# LOC100191684 – Oxygen-evolving enhancer protein 1 in Zea mays

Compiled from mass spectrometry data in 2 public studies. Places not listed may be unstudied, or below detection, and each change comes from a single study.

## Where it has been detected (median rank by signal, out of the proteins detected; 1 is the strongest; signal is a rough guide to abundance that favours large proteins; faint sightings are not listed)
leaf	rank 160 of 1400 (2 studies, 74 to 240)

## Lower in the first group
leaves of popcorn maize seedlings of the osmotic-tolerant inbred line 1824-2; PEG osmotic stress vs control in tolerant line: 3.2-fold (n=3)
leaves of popcorn maize seedlings of the osmotic-sensitive inbred line 1877-3; PEG osmotic stress vs control in sensitive line: 10-fold (n=3)